Schizosaccharomyces pombe SPBC28F2.08c – Putative ERAD-associated E3 ubiquitin-protein ligase component [Q9USV0]

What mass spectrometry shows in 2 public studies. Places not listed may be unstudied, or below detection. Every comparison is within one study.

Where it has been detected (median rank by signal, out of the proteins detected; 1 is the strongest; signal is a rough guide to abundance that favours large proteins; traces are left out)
cultured cells: no. 1600 of 3000 (2 studies, 1000 to 2100)

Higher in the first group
fission yeast p41-nmt1:slp1 cells grown in EMM; thiamine (3 h, slp1 repression) vs no thiamine (3 h): 1.8x (n=4)
fission yeast p41-nmt1:slp1 cells grown in EMM; thiamine (6 h, slp1 repression) vs 0 h: 1.5x (n=4)